Glycine max LOC100812652 threonine--tRNA ligase [I1J5B4]

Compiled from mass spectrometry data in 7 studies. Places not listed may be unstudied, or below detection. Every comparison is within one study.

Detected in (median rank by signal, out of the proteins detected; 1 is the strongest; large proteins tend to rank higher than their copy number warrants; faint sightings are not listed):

- radicle [#460 of 3100 (1 study)]
- seed [#530 of 3500 (1 study)]
- root [#690 of 5500 (1 study)]
- miso (microbial community with Glycine max) [#480 of 1200 (1 study)]
- alternative protein food [#1000 of 4300 (1 study)]
- leaf [#1400 of 4500 (2 studies, 1200 to 1600)]
- tofu [#810 of 1300 (1 study)]